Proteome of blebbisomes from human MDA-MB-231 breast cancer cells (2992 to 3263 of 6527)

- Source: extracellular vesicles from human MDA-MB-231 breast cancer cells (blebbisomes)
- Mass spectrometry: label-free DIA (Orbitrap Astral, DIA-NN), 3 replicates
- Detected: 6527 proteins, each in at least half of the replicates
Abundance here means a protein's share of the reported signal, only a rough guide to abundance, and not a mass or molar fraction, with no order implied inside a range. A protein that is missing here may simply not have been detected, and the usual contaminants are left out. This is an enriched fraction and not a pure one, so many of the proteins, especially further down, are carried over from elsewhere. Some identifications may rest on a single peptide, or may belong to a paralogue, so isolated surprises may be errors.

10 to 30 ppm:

| Gene | Known location |
| --- | --- |
| AARSD1 | cytoplasm |
| ABHD4 |  |
| ACSF2 | mitochondrion |
| ACSS3 | mitochondrion |
| ACTL6A | nucleus |
| ADD3 | cytoplasm and cytoskeleton |
| ADGRG6 | cell membrane |
| ADI1 | cytoplasm and nucleus |
| AGTRAP | endoplasmic reticulum and Golgi |
| AK6 | cytoplasm and nucleus |
| ALG12 | endoplasmic reticulum |
| ANKHD1 | cytoplasm |
| ARFGEF2 | cytoplasm and membrane |
| ASAP1 | cytoplasm and membrane |
| ATP1A3 | cell membrane |
| ATP5PF | mitochondrion |
| ATP8A1 | cytoplasmic vesicle and secretory vesicle |
| ATP8B1 | cell membrane and apical cell membrane |
| B4GALT7 | Golgi |
| BCL2L1 | mitochondrion and cytoplasmic vesicle |
| BIN1 | nucleus and cytoplasm |
| BPHL | mitochondrion |
| BPNT1 |  |
| BRIX1 | nucleus and nucleolus |
| CA12 | membrane and cell membrane |
| CANT1 | endoplasmic reticulum and Golgi |
| CAPN7 | nucleus |
| CBR3 | cytoplasm |
| CCNB1 | cytoplasm and nucleus |
| CCNY | cell membrane and nucleus |
| CDK2 | cytoplasm and cytoskeleton |
| CDK5 | cytoplasm and nucleus |
| CFAP20 | nucleus and cytoplasm |
| CHCHD2 | nucleus and mitochondrion |
| CHRDL2 | secreted and cytoplasm |
| CKB | cytoplasm and cytosol |
| CKM | cytoplasm |
| CLASP2 | cytoplasm and cytoskeleton |
| CLNS1A | cytoplasm and cytosol |
| COL4A2 | secreted and extracellular space |
| COMMD4 | cytoplasm and nucleus |
| CORO7 | Golgi and cytoplasmic vesicle |
| COX11 | mitochondrion |
| COX19 | cytoplasm and cytosol |
| CPS1 | mitochondrion and nucleus |
| CUL4A |  |
| CYBC1 | endoplasmic reticulum |
| CYP1B1 | endoplasmic reticulum and microsome membrane |
| DDX27 | nucleus and nucleolus |
| DDX28 | nucleus and mitochondrion |
| DDX39A | nucleus and cytoplasm |
| DHPS |  |
| DIP2B | cell projection and dendrite |
| DIS3L2 | cytoplasm and p-body |
| DNAAF5 | cytoplasm and dynein axonemal particle |
| DNAJA2 | membrane |
| DNAJC1 | endoplasmic reticulum and nucleus |
| DNMT1 | nucleus |
| DOCK4 | cell membrane and cell projection |
| DUSP23 | cytoplasm and cytosol |
| EIF2AK2 | cytoplasm and nucleus |
| EIF2B3 | cytoplasm and cytosol |
| EMC10 | endoplasmic reticulum and secreted |
| EMC9 | endoplasmic reticulum |
| EOGT | endoplasmic reticulum |
| EPCAM | lateral cell membrane and cell junction |
| EPM2AIP1 | endoplasmic reticulum |
| ERI1 | cytoplasm and nucleus |
| EXOSC2 | cytoplasm and nucleus |
| EXOSC6 | cytoplasm and nucleus |
| EXT1 | Golgi and endoplasmic reticulum |
| FAM210B | mitochondrion |
| FAM234A | membrane |
| FAM98A |  |
| FHIP2A |  |
| FKBP5 | cytoplasm and nucleus |
| FKBP8 | mitochondrion |
| FRMD8 | cytoplasm and cytosol |
| FXR2 | cytoplasm and cytoplasmic ribonucleoprotein granule |
| G6PC3 | endoplasmic reticulum |
| GAA | lysosome |
| GGCT |  |
| GID8 | cytoplasm and nucleus |
| GNA12 | cell membrane and lateral cell membrane |
| GPC1 | cell membrane and endosome |
| GTPBP4 | nucleus and nucleolus |
| GUCD1 |  |
| HEG1 | cell membrane and cell junction |
| HGH1 |  |
| HMGA1 | nucleus and chromosome |
| HMGCL | mitochondrion and peroxisome |
| HNRNPF | nucleus and nucleoplasm |
| HYI |  |
| ICAM2 | membrane and cell projection |
| IFI16 | nucleus and cytoplasm |
| IFIT2 | cytoplasm and endoplasmic reticulum |
| IFNGR1 | cell membrane |
| IGF1R | cell membrane |
| ILK | cell junction and focal adhesion |
| ILKAP | cytoplasm |
| IMPDH1 | cytoplasm and nucleus |
| IPO8 | cytoplasm and nucleus |
| KCNH2 | cell membrane |
| KIAA1217 | cytoplasm and cytoskeleton |
| KIF11 | cytoplasm and cytoskeleton |
| KIF2C | cytoplasm and cytoskeleton |
| KYAT1 | cytoplasm and cytosol |
| LAMB2 | secreted and extracellular space |
| LAMTOR2 | late endosome membrane and lysosome |
| LARP4B | cytoplasm and cytosol |
| LDAF1 | endoplasmic reticulum and lipid droplet |
| LIFR | cell membrane and secreted |
| LRP8 | cell membrane and secreted |
| LSM12 | cytoplasm |
| MAN2B1 | lysosome |
| MAP2K3 |  |
| MAP4 | cytoplasm and cytoskeleton |
| MAPKAPK3 | nucleus and cytoplasm |
| MARCHF5 | mitochondrion and endoplasmic reticulum |
| MARK3 | cell membrane and cell projection |
| MCM2 | nucleus and chromosome |
| MERTK | cell membrane |
| METTL17 | mitochondrion |
| METTL9 | endoplasmic reticulum and mitochondrion |
| MFN1 | mitochondrion and cytoplasm |
| MFSD14B | membrane |
| MGME1 | mitochondrion |
| MGRN1 | early endosome and cytoplasm |
| MPV17 | mitochondrion |
| MRPL33 | mitochondrion |
| MRPL35 | mitochondrion |
| MRPS18A | mitochondrion |
| MRRF | mitochondrion |
| MTMR2 | cytoplasm and early endosome membrane |
| MVK | cytoplasm and peroxisome |
| NAA25 | cytoplasm |
| NAPG | membrane and Golgi |
| NDC80 | nucleus and chromosome |
| NDUFAF6 | mitochondrion and cytoplasm |
| NDUFAF7 | mitochondrion |
| NEDD4 | cytoplasm and nucleus |
| NFKB1 | cytoplasm and nucleus |
| NIPBL | nucleus and chromosome |
| NLRC3 | cytoplasm |
| NR3C1 | cytoplasm and nucleus |
| NT5C3A | cytoplasm and endoplasmic reticulum |
| NUBPL | mitochondrion |
| NXF1 | nucleus and nucleoplasm |
| NXN | cytoplasm and cytosol |
| OMA1 | mitochondrion |
| OSBP | cytoplasm and cytosol |
| P2RX4 | cell membrane and lysosome |
| PALS1 | Golgi and cell membrane |
| PANK4 | cytoplasm |
| PARS2 | mitochondrion |
| PEF1 | cytoplasm and endoplasmic reticulum |
| PEX3 | peroxisome |
| PHLDB1 |  |
| PIGBOS1 | mitochondrion |
| PIP4K2C | endoplasmic reticulum and cytoplasm |
| PKP3 | nucleus and cell junction |
| PLBD1 | lysosome |
| PLLP | cell membrane and myelin membrane |
| PLPBP |  |
| PLXNA2 | cell membrane |
| PMAIP1 | mitochondrion |
| POLG | mitochondrion |
| POLR2B | nucleus |
| POLR3C | nucleus |
| POMK | endoplasmic reticulum |
| PPIL1 | nucleus |
| PPP3CC | mitochondrion |
| PRKAG2 |  |
| PRKCI | cytoplasm and membrane |
| PRMT3 | cytoplasm and cytosol |
| PTPN12 | cytoplasm and cell junction |
| PTPRS | cell membrane and cell projection |
| PTRH1 |  |
| PTX3 | secreted |
| RAB43 | cytoplasmic vesicle and phagosome |
| RAC2 | cytoplasm |
| RAP2A | midbody and cell projection |
| RAPGEF6 | cytoplasm and cell membrane |
| RBBP4 | nucleus and chromosome |
| RECQL | nucleus |
| RHOB | late endosome membrane and cell membrane |
| RPA1 | nucleus and pml body |
| RPUSD3 | mitochondrion |
| RTCA | nucleus and nucleoplasm |
| RTN2 | endoplasmic reticulum and sarcoplasmic reticulum membrane |
| RWDD1 |  |
| SART3 | nucleus and nucleoplasm |
| SCAMP1 | Golgi and recycling endosome membrane |
| SCPEP1 | secreted |
| SDF2 | secreted |
| SEC13 | cytoplasmic vesicle and copii-coated vesicle membrane |
| SERPINB6 | cytoplasm |
| SERPINE2 | secreted and extracellular space |
| SGMS1 | Golgi |
| SGSH | lysosome |
| SH3BGRL | cytoplasm and cytosol |
| SH3BP4 | membrane and clathrin-coated pit |
| SIRT3 | mitochondrion |
| SLC22A3 | cell membrane and apical cell membrane |
| SLC25A36 | mitochondrion |
| SLC25A37 | mitochondrion |
| SLC29A3 | lysosome and late endosome membrane |
| SLC41A1 | cell membrane and basolateral cell membrane |
| SLC46A1 | cell membrane and apical cell membrane |
| SLC4A7 | basolateral cell membrane and apical cell membrane |
| SLC6A9 | cell membrane |
| SMIM7 | membrane |
| SNF8 | cytoplasm and endosome membrane |
| SNRPE | cytoplasm and cytosol |
| SNX6 | early endosome and early endosome membrane |
| SNX8 | early endosome membrane |
| SORL1 | Golgi and endosome membrane |
| SPC25 | nucleus and chromosome |
| SPG21 | cytoplasm and cytosol |
| SPTBN4 | cytoplasm and cytoskeleton |
| SRGAP2 | cell membrane and cell projection |
| ST3GAL4 | Golgi and secreted |
| STAM2 | cytoplasm and early endosome membrane |
| STAU1 | cytoplasm and rough endoplasmic reticulum |
| STX3 | apical cell membrane and nucleus |
| SYNJ2 | cytoplasm and cell membrane |
| TAB1 | cytoplasm and cytosol |
| TANC2 | cell projection and dendritic spine |
| TBC1D17 | cytoplasmic vesicle and autophagosome |
| TES | cytoplasm and cell junction |
| THG1L | cytoplasm and mitochondrion |
| THOC2 | nucleus and cytoplasm |
| THOC5 | nucleus and cytoplasm |
| TMED2 | cytoplasmic vesicle membrane and cytoplasmic vesicle |
| TMEM167B | Golgi |
| TMEM181 | membrane |
| TMEM230 | membrane and Golgi |
| TMEM237 | membrane and cell projection |
| TNFRSF1A | cell membrane and Golgi |
| TNS3 | cell junction and focal adhesion |
| TOP3A | mitochondrion |
| TP53BP2 | cytoplasm and perinuclear region |
| TPM1 | cytoplasm and cytoskeleton |
| TRA2A | nucleus |
| TRAF2 | cytoplasm |
| TRAPPC4 | postsynaptic cell membrane and Golgi |
| TRNT1 | mitochondrion and cytoplasm |
| TRUB2 | mitochondrion |
| TSNAX | cytoplasm and perinuclear region |
| TTC17 | cytoplasm and cell membrane |
| TTI2 |  |
| UBLCP1 | nucleus |
| USP10 | cytoplasm and nucleus |
| USP12 | nucleus and cytoplasm |
| USP15 | cytoplasm and nucleus |
| USP32 | Golgi |
| UTRN | postsynaptic cell membrane and cytoplasm |
| UXT | cytoplasm and nucleus |
| VARS2 | mitochondrion |
| VASP | cytoplasm and cytoskeleton |
| VEZT | cell membrane and cell projection |
| VPS28 | cell membrane and late endosome membrane |
| VPS33A | cytoplasmic vesicle and late endosome membrane |
| VPS45 | Golgi and endosome membrane |
| WASF2 | cytoplasm and cytoskeleton |
| WDR46 | nucleus and nucleolus |
| WDR6 | cytoplasm |
| XPR1 | cell membrane |
| YTHDC2 | cytoplasm and perinuclear region |
| YTHDF2 | cytoplasm and cytosol |
| ZDHHC9 | endoplasmic reticulum and Golgi |
| ZFPL1 | Golgi |